Title: ftsI (Peptidoglycan D,D-transpeptidase FtsI), Escherichia coli

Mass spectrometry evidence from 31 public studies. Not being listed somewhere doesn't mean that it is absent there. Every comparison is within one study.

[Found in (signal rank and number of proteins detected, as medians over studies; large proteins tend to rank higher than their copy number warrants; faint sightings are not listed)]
• cultured cells (Escherichia coli with Escherichia virus T7)	no. 660 of 2700 (1 study)
• cultured cells	no. 960 of 2100 (22 studies, middle half 890 to 1200)
• biofilm	no. 1600 of 2500 (1 study)

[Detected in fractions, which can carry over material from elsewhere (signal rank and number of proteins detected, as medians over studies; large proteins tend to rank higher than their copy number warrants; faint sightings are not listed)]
• cultured cells, membrane vesicles, gradient fraction 4	no. 78 of 2000 (1 study)
• cultured cells, membrane vesicles, gradient fraction 5	no. 83 of 2000 (1 study)
• cultured cells, membrane vesicles, gradient fraction 3	no. 90 of 1600 (1 study)
• cultured cells, membrane vesicles, gradient fraction 6	no. 100 of 2000 (1 study)
• cultured cells, membranes	no. 150 of 2000 (1 study)
• cultured cells, membrane vesicles, gradient fraction 7	no. 160 of 2000 (1 study)
• cultured cells, membrane vesicles, gradient fraction 11	no. 200 of 1900 (1 study)
• cultured cells, membrane vesicles, gradient fraction 8	no. 280 of 2000 (1 study)
• cultured cells, Tris/SDS-soluble fraction	no. 190 of 650 (1 study)
• cultured cells, insoluble fraction	no. 370 of 1900 (1 study)

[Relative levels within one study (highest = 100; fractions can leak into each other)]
• fractions of cultured cells: membrane vesicles, gradient fraction 4 100, membrane vesicles, gradient fraction 5 82, membrane vesicles, gradient fraction 3 81, membrane vesicles, gradient fraction 6 63, down to membrane vesicles 30
• fractions of cultured cells: Tris/SDS-soluble fraction 100, Tris/Triton X-100-soluble fraction 9

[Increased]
• early stationary phase vs exponential phase [OOPS interphase (protein-RNA adducts) from UV-cross-linked Escherichia coli K-12 DH5α cells grown in M9LB medium]: 2.2x (n=3)
• hfq deletion vs wild type [Escherichia coli K-12 MG1655 cells grown in Gutnick minimal medium and nitrogen-starved for 24 h]: 1.7x (n=3)
• 5x rnpA49 amplification vs rnpA49 parent, both at 40 C [Escherichia coli K-12 MG1655 cultures]: 1.7x (n=2)
• tsp deletion vs wild type [Escherichia coli K-12 MG1655 cells in late stationary phase LB culture]: 3.3x (n=3)

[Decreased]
• editing-deficient IleRS vs wild-type IleRS, both with clpB deletion and norvaline added [Escherichia coli K-12 cells]: 1.5x (n=4)
• norvaline added vs no addition, editing-deficient IleRS with clpB deletion [Escherichia coli K-12 cells]: 1.7x (n=4)
• norvaline added vs no addition, editing-deficient IleRS [Escherichia coli K-12 cells]: 1.7x (n=4)

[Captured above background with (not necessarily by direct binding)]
• SecY-SPA pull-down vs control pull-down [anti-FLAG pull-downs of peptidisc-reconstituted membrane proteome from Escherichia coli K-12 cells]: quantified only in SecY bait (n=3)

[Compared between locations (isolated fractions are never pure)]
• Tris/Triton X-100-soluble fraction vs Tris-soluble fraction [Escherichia coli K-12 MG1655 cells grown in LB to early stationary phase]: quantified only in Triton-soluble (n=3)
• Tris/SDS-soluble fraction vs Tris-soluble fraction [Escherichia coli K-12 MG1655 cells grown in LB to early stationary phase]: quantified only in SDS-soluble (n=3)